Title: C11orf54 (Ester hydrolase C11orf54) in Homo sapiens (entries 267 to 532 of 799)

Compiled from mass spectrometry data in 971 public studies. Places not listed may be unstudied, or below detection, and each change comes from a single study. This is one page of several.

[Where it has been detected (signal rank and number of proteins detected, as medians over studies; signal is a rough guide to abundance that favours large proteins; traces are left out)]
• regulatory T cells  no. 1600 of 3100 (1 study)
• diffuse intrinsic pontine glioma cells  no. 1700 of 3800 (1 study)
• MKN cells  no. 1300 of 2200 (1 study)
• OVCAR-8 cells  no. 2200 of 6300 (2 studies, 2100 to 2400)
• iPSC-derived midbrain dopaminergic neurons  no. 2300 of 6800 (2 studies, 2100 to 2500)
• hTERT RPE-1 cells  no. 2500 of 7800 (2 studies, 2000 to 3000)
• high-grade glioma  no. 1700 of 3500 (2 studies, 1500 to 1800)
• RPE1 cells  no. 1900 of 4200 (2 studies, 1400 to 2300)
• pluripotent stem cell-derived neurons  no. 1800 of 4100 (1 study)
• brainstem  no. 1800 of 4000 (1 study)
• naive B cells  no. 1700 of 3300 (2 studies, 840 to 2500)
• DLD-1 cells  no. 2000 of 4600 (7 studies, 1200 to 4500)
• COR-L24 cells  no. 2700 of 8500 (1 study)
• ALL-SIL cells  no. 1700 of 3300 (1 study)
• HPB-ALL cells  no. 1600 of 3200 (1 study)
• Jurkat cells  no. 2400 of 6800 (11 studies, middle half 2000 to 3800)
• fibroblasts (Homo sapiens with human cytomegalovirus)  no. 2400 of 6600 (1 study)
• KG-1 cells  no. 2300 of 6000 (1 study)
• A549 cells  no. 2400 of 6500 (21 studies, middle half 2100 to 2800)
• MOLT-4 cells  no. 2100 of 5000 (1 study)
• HPAF-II cells  no. 1500 of 2700 (3 studies, 1200 to 2300)
• MOLT-16 cells  no. 1700 of 3400 (1 study)
• pleura  no. 2200 of 5500 (1 study)
• hippocampus  no. 2000 of 4800 (3 studies, 1400 to 2000)
• SK-BR-3 cells  no. 2000 of 4500 (2 studies, 1700 to 2200)
• mitral valve  no. 1600 of 3000 (1 study)
• CFPAC-1 cells  no. 1400 of 2300 (1 study)
• MDA-MB-231 cells  no. 2200 of 5800 (18 studies, middle half 2000 to 2800)
• mature monocyte-derived dendritic cells (Homo sapiens with human herpesvirus 1)  no. 1800 of 3800 (1 study)
• dentate gyrus  no. 2100 of 4900 (1 study)
• HepAD38 cells  no. 2000 of 4400 (1 study)
• NB4 cells  no. 2100 of 4900 (2 studies, 1700 to 2500)
• AMO-1 cells  no. 2100 of 5300 (1 study)
• myoblasts  no. 1300 of 2000 (1 study)
• carotid atherosclerotic plaque  no. 2000 of 4400 (1 study)
• RPTEC/TERT1 cells  no. 1500 of 2700 (1 study)
• amnion  no. 1400 of 2100 (1 study)
• SK-N-BE(2) cells  no. 2400 of 6600 (2 studies, 1300 to 3600)
• THP-1 macrophages (Homo sapiens with Vaccinia virus)  no. 2600 of 7200 (1 study)
• muscle-tendon tissue  no. 1600 of 3000 (1 study)
• cancer-associated fibroblasts  no. 2500 of 6700 (2 studies, 1100 to 3900)
• honeycomb cyst airway  no. 1800 of 3500 (1 study)
• SW1463 cells  no. 2800 of 8600 (1 study)
• cortical plate  no. 1500 of 2600 (1 study)
• SW480 cells  no. 2600 of 7400 (6 studies, 1700 to 5100)
• VCaP cells  no. 2400 of 6300 (2 studies, 2200 to 2600)
• RCC4 cells  no. 2400 of 6300 (1 study)
• RPMI-8226 cells  no. 2400 of 6200 (2 studies, 2100 to 2800)
• K562 cells  no. 2600 of 6900 (17 studies, middle half 1700 to 3400)
• induced pluripotent stem cells  no. 2700 of 7800 (11 studies, middle half 2100 to 3400)
• left atrial appendage  no. 1400 of 2200 (1 study)
• glioblastoma stem cells  no. 1800 of 3400 (1 study)
• A549-ACE2 cells (Homo sapiens with Severe acute respiratory syndrome coronavirus 2)  no. 2300 of 5700 (1 study)
• entorhinal cortex  no. 2200 of 4800 (1 study)
• QBI-293 cells  no. 2600 of 7000 (1 study)
• PANC-1 and stellate cell co-culture  no. 1500 of 2200 (1 study)
• LM3 cells  no. 2300 of 5300 (1 study)
• Ewing sarcoma xenograft tumors (Homo sapiens with Mus musculus)  no. 2300 of 5600 (1 study)
• NCI-H2030 cells  no. 2400 of 5600 (2 studies, 1700 to 3000)
• A549-ACE2 cells  no. 2400 of 5700 (1 study)
• monocyte-derived mature dendritic cells (Homo sapiens with Human alphaherpesvirus 1)  no. 2000 of 3900 (1 study)
• melanoma  no. 2700 of 7300 (3 studies, 2100 to 3700)
• liver endothelial cells  no. 2900 of 8400 (1 study)
• pancreatic tumor  no. 2900 of 8200 (2 studies, 1700 to 4100)
• coronary artery smooth muscle cells  no. 1900 of 3600 (2 studies, 1700 to 2100)
• A549-ACE2 cells (Homo sapiens with Severe acute respiratory syndrome-related coronavirus)  no. 2400 of 5700 (1 study)
• H1944 cells  no. 1600 of 2700 (1 study)
• A549 cells (Homo sapiens with Simian adenovirus Y25 with Severe acute respiratory syndrome coronavirus 2)  no. 2600 of 6400 (1 study)
• CA1 region of hippocampus  no. 2300 of 5300 (1 study)
• ChiPS4 cells  no. 2000 of 3900 (1 study)
• cardiac fibroblasts  no. 2000 of 3900 (1 study)
• naive T cells  no. 2400 of 5400 (1 study)
• soleus muscle  no. 2200 of 4700 (2 studies, 2100 to 2200)
• iPSC-derived astrocytes  no. 2700 of 6900 (2 studies, 1500 to 3800)
• keratinocytes  no. 2100 of 4300 (1 study)
• SK-N-SH cells (Homo sapiens with Severe acute respiratory syndrome coronavirus 2)  no. 2200 of 4600 (1 study)
• HAP1 cells  no. 2700 of 7100 (9 studies, middle half 1900 to 3200)
• HUVEC  no. 2800 of 7500 (4 studies, 1400 to 3200)
• spleen  no. 1800 of 3200 (1 study)
• neural progenitor cells  no. 2600 of 6500 (4 studies, 950 to 4300)
• SUP-T1 cells  no. 1800 of 3100 (1 study)
• LNCaP AI cells  no. 2700 of 6700 (1 study)
• macrophages  no. 2000 of 3600 (2 studies, 1600 to 2300)
• MOLM-13 cells  no. 2800 of 7600 (2 studies, 2400 to 3300)
• ECRF24 cells  no. 1900 of 3300 (1 study)
• temporal lobe  no. 2000 of 3800 (1 study)
• HEL cells  no. 2400 of 5500 (1 study)
• HCT116 cells  no. 2500 of 5700 (22 studies, middle half 2300 to 3700)
• esophageal epithelium  no. 1600 of 2500 (1 study)
• induced neurons  no. 2700 of 6700 (4 studies, 1600 to 4800)
• cytotrophoblast progenitor cells  no. 1800 of 2900 (1 study)
• A-498 cells  no. 2800 of 7400 (1 study)
• patient-derived glioblastoma cells  no. 2100 of 4100 (1 study)
• RS4;11 cells  no. 2500 of 5800 (1 study)
• RD cells (Homo sapiens with Enterovirus A71)  no. 1700 of 2600 (1 study)
• A549 cells (Homo sapiens with Severe acute respiratory syndrome coronavirus 2)  no. 2200 of 4500 (3 studies, 2200 to 2600)
• medulloblastoma tumor  no. 3000 of 8300 (1 study)
• LM2 cells  no. 2900 of 7400 (1 study)
• gastric cancer cell lines  no. 2900 of 7500 (1 study)
• brain endothelial cells  no. 3100 of 8500 (1 study)
• brain microvascular endothelial cells  no. 2300 of 4900 (3 studies, 2300 to 3500)
• SH-SY5Y cells  no. 2900 of 7500 (10 studies, middle half 2600 to 3400)
• MV4-11 cells  no. 2700 of 6700 (5 studies, 2100 to 3700)
• peripheral blood AML blasts  no. 2500 of 5500 (1 study)
• myotubes  no. 2000 of 3500 (2 studies, 1300 to 2700)
• perirhinal cortex  no. 2400 of 4900 (1 study)
• NIH:OVCAR-3 cells  no. 2400 of 4900 (1 study)
• A375R cells  no. 2500 of 5600 (1 study)
• P12-ICHIKAWA cells  no. 2000 of 3300 (1 study)
• alveolar type 2 epithelial cells  no. 1700 of 2600 (1 study)
• THP-1 cells  no. 2600 of 6100 (8 studies, middle half 2300 to 3500)
• CD8+ T cell clones  no. 1800 of 2800 (1 study)
• THP-1 macrophages  no. 2400 of 4900 (7 studies, 1200 to 3300)
• SK-OV-3 cells  no. 2100 of 3900 (5 studies, 630 to 2500)
• paraganglioma  no. 2000 of 3500 (1 study)
• induced regulatory T cells  no. 2000 of 3500 (1 study)
• cortical organoids  no. 2400 of 4800 (3 studies, 1600 to 2900)
• cardiac organoids  no. 2500 of 5200 (2 studies, 1900 to 3000)
• THP-1 cells (Homo sapiens with Mycobacterium marinum)  no. 1900 of 3100 (1 study)
• IGROV1 cells  no. 2500 of 5200 (1 study)
• memory T cells  no. 2600 of 5500 (1 study)
• iPS cells  no. 2900 of 7100 (2 studies, 2900 to 3000)
• LOUCY cells  no. 2100 of 3600 (1 study)
• umbilical vein endothelial cells  no. 2700 of 5900 (2 studies, 2000 to 3300)
• iPSC-derived cardiomyocytes  no. 2800 of 6400 (4 studies, 990 to 5500)
• craniopharyngioma  no. 2100 of 3600 (1 study)
• CCRF-CEM cells  no. 2100 of 3600 (1 study)
• ARPE-19 cells  no. 2800 of 6600 (2 studies, 1900 to 3700)
• PeTa cells  no. 2100 of 3700 (1 study)
• dental pulp stem cells  no. 2300 of 4400 (1 study)
• H460 cells  no. 2800 of 6500 (1 study)
• neural stem cells  no. 3200 of 8400 (2 studies, 3000 to 3400)
• PEER cells  no. 2000 of 3400 (1 study)
• Calu-3 cells (Homo sapiens with Severe acute respiratory syndrome coronavirus 2)  no. 3000 of 7400 (3 studies, 2300 to 4000)
• skin fibroblasts  no. 2400 of 4400 (3 studies, 1400 to 2700)
• trophectoderm-like cells  no. 3300 of 8600 (1 study)
• ME-1 cells  no. 2700 of 5800 (1 study)
• blood outgrowth endothelial cells  no. 3200 of 8300 (1 study)
• hippocampal graft (Homo sapiens with Mus musculus)  no. 3100 of 7600 (1 study)
• HSB-2 cells  no. 2100 of 3300 (1 study)
• pancreatic stellate cells  no. 2300 of 4200 (1 study)
• Patu-T cells  no. 1900 of 2800 (1 study)
• AC16 cells (Homo sapiens with Severe acute respiratory syndrome coronavirus 2)  no. 2400 of 4400 (1 study)
• coronary artery endothelial cells  no. 2500 of 4800 (2 studies, 2100 to 2900)
• cancer cell lines  no. 2900 of 6600 (1 study)
• HFFF-TERT fibroblasts  no. 3000 of 6900 (2 studies, 2800 to 3100)
• Huh7 cells (Homo sapiens with SARS coronavirus)  no. 2900 of 6500 (1 study)
• transplanted colon organoids  no. 2500 of 4700 (1 study)
• aortic endothelial cells  no. 3300 of 8600 (1 study)
• pelvis  no. 2700 of 5400 (1 study)
• prefrontal cortex  no. 2600 of 5100 (2 studies, 690 to 4500)
• renal proximal tubular epithelial cells  no. 3100 of 7500 (1 study)
• renal proximal tubular epithelial cells (Homo sapiens with BK polyomavirus)  no. 3100 of 7500 (1 study)
• monocyte-derived mature dendritic cells (Homo sapiens with Human alphaherpesvirus 2)  no. 2300 of 3900 (1 study)
• lymphoma cell lines  no. 3500 of 9100 (1 study)
• intestinal epithelial cell monolayers  no. 2700 of 5500 (1 study)
• MM6 cells  no. 2800 of 5900 (1 study)
• mammary epithelial and breast cancer cell lines  no. 2400 of 4300 (1 study)
• MDA-MB-468 cells  no. 2900 of 6200 (4 studies, 2500 to 3400)
• breast  no. 2800 of 5900 (3 studies, 920 to 3200)
• HFF-1 cells  no. 3100 of 7200 (2 studies, 2600 to 3600)
• iPSC-derived neurons  no. 3000 of 6800 (4 studies, 2500 to 4200)
• DU145 cells  no. 2900 of 6200 (2 studies, 1900 to 3900)
• KBM-7 cells  no. 3200 of 7500 (1 study)
• HMEC-1 cells  no. 2100 of 3300 (1 study)
• A1847 cells  no. 2400 of 4400 (1 study)
• iPSC-derived neuronal cells  no. 3200 of 7600 (1 study)
• ACHN cells  no. 2200 of 3400 (1 study)
• WaGa cells (Homo sapiens with Merkel cell polyomavirus)  no. 2400 of 4200 (1 study)
• BT-474 cells  no. 2900 of 6100 (3 studies, 1500 to 3200)
• ovarian clear cell carcinoma cells  no. 2900 of 6100 (1 study)
• AML cells  no. 2800 of 5800 (4 studies, 1700 to 3600)
• premotor cortex  no. 2300 of 3700 (1 study)
• mesenchymal stem cells  no. 3200 of 7500 (1 study)
• OE33 cells  no. 2800 of 5500 (1 study)
• H226 cells  no. 2100 of 3100 (1 study)
• Flp-In 293 cells  no. 3300 of 7700 (1 study)
• colon organoids  no. 2200 of 3300 (3 studies, 1100 to 2300)
• BE(2)-C cells  no. 3200 of 7400 (1 study)
• iPSC-derived neural cells  no. 3400 of 8300 (1 study)
• low-density neutrophils  no. 2100 of 3200 (1 study)
• HaCaT cells  no. 2600 of 4900 (6 studies, 1200 to 4300)
• B cells  no. 2500 of 4400 (2 studies, 1200 to 3900)
• HFFF-TERT fibroblasts (Homo sapiens with Vaccinia virus)  no. 3200 of 6900 (2 studies, 3100 to 3300)
• JJN-3 cells  no. 3500 of 8400 (1 study)
• EOL-1 cells  no. 2900 of 5900 (1 study)
• bladder cancer cell lines  no. 2700 of 4900 (1 study)
• WM239A cells  no. 3200 of 7200 (1 study)
• granulosa cells  no. 2800 of 5200 (2 studies, 2600 to 2900)
• tonsil  no. 2700 of 5000 (1 study)
• HCCLM3 cells  no. 2900 of 5800 (1 study)
• SCC61 cells  no. 2200 of 3300 (1 study)
• HT-1080 cells  no. 3200 of 6900 (2 studies, 2600 to 3900)
• synovial membrane  no. 3200 of 7000 (1 study)
• HEK293 Flp-In cells  no. 3600 of 8400 (1 study)
• OCI-AML2 cells  no. 3000 of 6100 (1 study)
• activated CD4+ T cells  no. 2300 of 3400 (1 study)
• H4 neuroglioma cells  no. 2300 of 3500 (1 study)
• Caco-2 cells (Homo sapiens with Severe acute respiratory syndrome coronavirus 2)  no. 2800 of 5100 (2 studies, 2300 to 3300)
• fibroblasts (Homo sapiens with Murine respirovirus)  no. 3400 of 7300 (1 study)
• HEK293T cells  no. 3200 of 6400 (22 studies, middle half 2300 to 3800)
• MCF-7 cells  no. 2700 of 4600 (12 studies, middle half 2400 to 3000)
• A549 cells (Homo sapiens with Influenza B virus)  no. 2900 of 5300 (1 study)
• BT-549 cells  no. 3300 of 7000 (3 studies, 2600 to 4400)
• JeKo-1 cells  no. 3000 of 5500 (1 study)
• fibroblasts  no. 3100 of 6000 (4 studies, 2500 to 4600)
• A549-hACE2 cells  no. 3300 of 6700 (1 study)
• HEL92.1.7 cells  no. 3100 of 5800 (1 study)
• OCI-Ly1 cells  no. 3600 of 7900 (1 study)
• mature monocyte-derived dendritic cells (Homo sapiens with human herpesvirus 2)  no. 2500 of 3800 (1 study)
• SNU-C5 cells (Homo sapiens with Escherichia coli)  no. 3900 of 9100 (1 study)
• BT-20 cells  no. 3100 of 6000 (2 studies, 1300 to 5000)
• GAMG cells  no. 3400 of 7000 (2 studies, 3200 to 3600)
• bronchial epithelial cells  no. 2500 of 3700 (1 study)
• U2OS cells  no. 3300 of 6500 (10 studies, middle half 2000 to 3500)
• MIA PaCa-2 cells  no. 3200 of 6100 (5 studies, 3100 to 5700)
• iPSC-derived midbrain progenitor cells  no. 3300 of 6700 (1 study)
• U251 cells  no. 3300 of 6500 (2 studies)
• MUTZ-3 cells  no. 2700 of 4200 (1 study)
• pluripotent stem cells  no. 3100 of 5600 (1 study)
• RKO cells  no. 3400 of 6600 (4 studies, 2500 to 4000)
• SNU-C5 cells  no. 3700 of 8000 (1 study)
• MelJuSo cells  no. 3400 of 6700 (1 study)
• BT40 cells  no. 2800 of 4600 (1 study)
• DAOY cells  no. 3500 of 7000 (1 study)
• CD8+ CAR-T cells  no. 3300 of 6400 (1 study)
• DKFZ-BT66 cells  no. 3200 of 5700 (1 study)
• A549-hACE2 cells (Homo sapiens with Severe acute respiratory syndrome coronavirus 2)  no. 3500 of 6700 (1 study)
• TT cells  no. 3800 of 8100 (1 study)
• HaCaT cells (Homo sapiens with Human alphaherpesvirus 1)  no. 3200 of 5800 (1 study)
• NCI-H929 cells  no. 3900 of 8500 (1 study)
• MCF7 and T47D cells  no. 3700 of 7400 (1 study)
• SD-1 cells  no. 3200 of 5700 (1 study)
• SK-MEL-28 cells  no. 4500 of 11000 (1 study)
• LS1034 cells  no. 3800 of 7900 (1 study)
• oral squamous cell carcinoma  no. 2900 of 4600 (1 study)
• temporal artery  no. 2800 of 4200 (1 study)
• gingival fibroblasts (Homo sapiens with Human alphaherpesvirus 1)  no. 3100 of 5200 (1 study)
• TEX cells  no. 3600 of 6800 (1 study)
• cholangiocytes  no. 3800 of 7500 (1 study)
• HEK293 cells  no. 3700 of 7200 (20 studies, middle half 3000 to 4000)
• metastatic pancreatic ductal adenocarcinoma tumor  no. 3700 of 7000 (1 study)
• NT2-D1 cells  no. 3000 of 4800 (1 study)
• GP2d cells  no. 3500 of 6200 (1 study)
• NALM-6 cells  no. 4000 of 8100 (1 study)
• HPNE cells  no. 3100 of 4900 (1 study)
• iPSC-derived astrocytes (Homo sapiens with JC polyomavirus)  no. 3800 of 7600 (1 study)
• SKOV3-IP1 cells  no. 3500 of 6300 (1 study)
• KMS-34 cells  no. 3000 of 4700 (1 study)
• differentiated neural progenitor cells  no. 3400 of 5900 (1 study)
• RC-K8 cells  no. 3900 of 7800 (1 study)
• iPSC-derived dopaminergic neurons  no. 4200 of 8800 (1 study)
• trophoblast stem cells  no. 3200 of 5200 (2 studies, 2600 to 3900)
• A375 cells  no. 3500 of 6100 (11 studies, middle half 2800 to 4100)
• OCI-AML3 cells  no. 3000 of 4300 (3 studies, 2700 to 3200)
• MFM223 and MDA-MB-231 cells  no. 3800 of 6900 (1 study)
• hESC-derived organoids  no. 3800 of 7200 (1 study)
• Kasumi-1 cells  no. 3500 of 5900 (1 study)
• A2780 cells  no. 3900 of 7300 (3 studies, 3300 to 4800)
• luminal progenitor cells  no. 3500 of 5800 (1 study)
• AGS cells  no. 3700 of 6500 (2 studies, 3500 to 3900)
• HFFF-TERT fibroblasts (Homo sapiens with Human betaherpesvirus 5)  no. 3600 of 6200 (1 study)
• T2 cells  no. 3200 of 4700 (1 study)
• 143B cells  no. 3100 of 4500 (1 study)
• MEL202 R625G-DEG cells  no. 4100 of 7900 (1 study)
• NCI-H1975 cells  no. 4100 of 7900 (1 study)